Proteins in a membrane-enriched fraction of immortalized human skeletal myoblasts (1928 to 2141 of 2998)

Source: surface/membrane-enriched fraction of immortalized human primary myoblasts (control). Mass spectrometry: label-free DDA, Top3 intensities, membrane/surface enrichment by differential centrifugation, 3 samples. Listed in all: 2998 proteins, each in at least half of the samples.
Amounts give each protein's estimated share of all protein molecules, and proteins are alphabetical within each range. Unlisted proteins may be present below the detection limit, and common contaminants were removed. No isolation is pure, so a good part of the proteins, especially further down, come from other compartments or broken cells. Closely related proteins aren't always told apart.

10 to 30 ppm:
symbol	annotated_in
ACAA1	peroxisome
ACTR1B	cytoplasm and cytoskeleton
ACVR1B	cell membrane
AKT2	cytoplasm and nucleus
ANKRD46	membrane
AP1S2	Golgi and cytoplasmic vesicle membrane
AQR	nucleus and nucleoplasm
ARFGAP1	cytoplasm and Golgi
ARL3	Golgi and cytoplasm
ARPC2	cytoplasm and cytoskeleton
ATP9B	Golgi
B4GALT7	Golgi
BAG6	cytoplasm and cytosol
BANF1	nucleus and chromosome
BCL2L1	mitochondrion and cytoplasmic vesicle
BRK1	cytoplasm and cytoskeleton
BZW2	cytoplasm
C1orf198	cytoplasm
CDK11B/CDK11A	cytoplasm and nucleus
CEP170	cytoplasm and cytoskeleton
CHMP1B	cytoplasm and cytosol
CHSY3	Golgi
CLCN5	Golgi and endosome membrane
COG7	Golgi
COL1A1	secreted and extracellular space
COL1A2	secreted and extracellular space
CORO7	Golgi and cytoplasmic vesicle
CRK	cytoplasm and cell membrane
CSDE1	cytoplasm and stress granule
CSNK1G1	cytoplasm
CSTB	cytoplasm and nucleus
CTPS2	
CYB561D2	endoplasmic reticulum and cytoplasmic vesicle membrane
DCTN5	cytoplasm and cytoskeleton
DDX42	cytoplasm and nucleus
DHRS7B	endoplasmic reticulum
DLL1	apical cell membrane and cell junction
DNAJC25	membrane
DYNLRB1/DYNLRB2	cytoplasm and cytoskeleton
EIF3G	cytoplasm and nucleus
EIF4E	cytoplasm and p-body
EPPK1	cytoplasm and cytoskeleton
FAM171A1	cell membrane
FRMD8	cytoplasm and cytosol
FRYL	
FZD2	membrane and cell membrane
GART	
GBE1	
GGH	secreted and extracellular space
GLIPR1	membrane
GNG5	cell membrane
GPAT4	endoplasmic reticulum
GPR107	cell membrane and Golgi
GTF2I	cytoplasm and nucleus
H2BC12/H2BC12L	nucleus and chromosome
HACD2	endoplasmic reticulum
HAS2	cell membrane and endoplasmic reticulum
HDAC2	nucleus and cytoplasm
HIGD2A	mitochondrion
HINT3	cytoplasm and nucleus
HIP1R	cytoplasm and perinuclear region
HNRNPDL	nucleus and cytoplasm
HSD17B7	endoplasmic reticulum
HSDL1	mitochondrion
IGSF8	cell membrane
IMP3	nucleus and nucleolus
INTS1	nucleus
IPO9	cytoplasm and nucleus
ITGA10	membrane
ITPR3	endoplasmic reticulum and cytoplasmic vesicle
JUP	cell junction and adherens junction
KPNA1	cytoplasm and nucleus
LANCL1	cytoplasm and cell membrane
LARP4B	cytoplasm and cytosol
LIMA1	cytoplasm and cell junction
LIN7C	cell membrane and basolateral cell membrane
LRRC47	
MAP1LC3A	cytoplasmic vesicle and autophagosome membrane
MAP3K2	cytoplasm and nucleus
MAPK1	cytoplasm and cytoskeleton
MARCHF3	cytoplasmic vesicle membrane and early endosome membrane
MARS1	cytoplasm and cytosol
MFN1	mitochondrion and cytoplasm
MFSD14B	membrane
MGAT4B	Golgi
MGST2	endoplasmic reticulum and microsome membrane
MLF2	cytoplasm and nucleus
MMP24OS	
MOXD1	endoplasmic reticulum
MRPL11	mitochondrion
MRTO4	nucleus and nucleolus
MYEF2	nucleus
MYH3	cytoplasm and myofibril
MYO9B	cytoplasm and cell cortex
NDC1	nucleus and nuclear pore complex
NDUFB6	mitochondrion
NDUFS7	mitochondrion
NEDD4L	cytoplasm and Golgi
NEK6	cytoplasm and nucleus
NIFK	nucleus and nucleolus
NLRP10	cytoplasm and cell membrane
NNMT	cytoplasm
NUDC	cytoplasm and cytoskeleton
NUP107	nucleus and nuclear pore complex
NUS1	endoplasmic reticulum
OCIAD2	endosome and mitochondrion
PAK2	cytoplasm and nucleus
PARK7	cell membrane and cytoplasm
PCDH19	cell membrane
PDCD10	cytoplasm and Golgi
PDCD5	
PHLDA2	cytoplasm and membrane
PI4K2B	cytoplasm and cytosol
PIEZO1	endoplasmic reticulum and cell membrane
PLCB3	cytoplasm and membrane
PLXNA2	cell membrane
PRPF4	nucleus
PSMA1	cytoplasm and nucleus
PSMA5	cytoplasm and nucleus
PSMA7	cytoplasm and nucleus
PSMC3	cytoplasm and nucleus
PSMD11	nucleus and cytoplasm
PSPC1	nucleus and nucleolus
PTMS	
PTP4A1	cell membrane and early endosome
RAB11FIP5	cytoplasm and recycling endosome membrane
RAB24	cytoplasm and cytosol
RAB33B	Golgi and preautophagosomal structure membrane
RBM4	nucleus and nucleolus
RDX	cell membrane and cytoplasm
RFT1	endoplasmic reticulum
RHBDD1	endoplasmic reticulum and mitochondrion
RIOX1	nucleus and nucleolus
RNF185	mitochondrion and endoplasmic reticulum
RNPS1	nucleus and cytoplasm
RPAP3	
RRAGA	cytoplasm and nucleus
RRP8	nucleus and nucleolus
S100A8	secreted and cytoplasm
SDC3	cell membrane
SELENOT	endoplasmic reticulum
SFT2D2	membrane
SLC16A2	cell membrane and apical cell membrane
SLC35A4	mitochondrion
SNRPF	cytoplasm and cytosol
SNRPG/SNRPGP15	cytoplasm and cytosol
SNX1	endosome membrane and Golgi
SNX12	membrane
SNX9	cytoplasmic vesicle membrane and cell membrane
SPARC	secreted and extracellular space
SRC	cell membrane and mitochondrion
SRP72	cytoplasm and endoplasmic reticulum
SRPK2	cytoplasm and nucleus
SRSF2	nucleus and nucleoplasm
STAG2	nucleus and chromosome
STAT3	cytoplasm and nucleus
STX3	apical cell membrane and nucleus
SVIP	membrane and smooth endoplasmic reticulum membrane
SYS1	Golgi
TAMALIN	cytoplasm and perinuclear region
TAX1BP3	cytoplasm and nucleus
TBC1D10B	cytoplasm and cell membrane
TBC1D15	cytoplasm
TIMM13	mitochondrion
TMCO3	membrane
TMEM168	nucleus
TMEM63A	lysosome and early endosome membrane
TNFAIP2	
TP53I11	membrane
TPCN1	lysosome and endosome membrane
TPM1	cytoplasm and cytoskeleton
TPST2	Golgi
TPT1	cytoplasm
TREX1	nucleus and cytoplasm
TSPAN6	membrane
TUBG1/TUBG2	cytoplasm and cytoskeleton
TXN	nucleus and cytoplasm
TXNDC5	endoplasmic reticulum
UBE2M	
UGP2	cytoplasm
VAMP8	lysosome and early endosome membrane
VASP	cytoplasm and cytoskeleton
VMA22	endosome and lysosome
VPS13C	mitochondrion and lipid droplet
VPS37A	late endosome membrane and nucleus
WASF2	cytoplasm and cytoskeleton
ZDHHC17	Golgi and cytoplasmic vesicle membrane

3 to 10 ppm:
gene	annotated_in
C6orf89	Golgi and midbody
CCDC51	mitochondrion
CCDC88A	cell membrane and cytoplasm
CHRNB1	postsynaptic cell membrane and cell membrane
DCBLD1	membrane
EMC6	endoplasmic reticulum
FKBP1A	cytoplasm and cytosol
FMR1	cytoplasm and cytoplasmic ribonucleoprotein granule
LRSAM1	cytoplasm
MRPL23	mitochondrion
MSI2	cytoplasm
NMT1	cytoplasm and cytosol
ORAI1	cell membrane and basolateral cell membrane
PEF1	cytoplasm and endoplasmic reticulum
PLCD1	
PRKRA	cytoplasm and perinuclear region
PRPSAP1	
PRUNE2	cytoplasm
SKIC2	nucleus and cytoplasm
SLC2A6	lysosome
SMARCC1	nucleus and cytoplasm
STK10	cell membrane
TMEM230	membrane and Golgi
TMEM97	rough endoplasmic reticulum membrane and nucleus
U2SURP	nucleus
UFD1	nucleus and cytoplasm
YIPF1	Golgi and late endosome membrane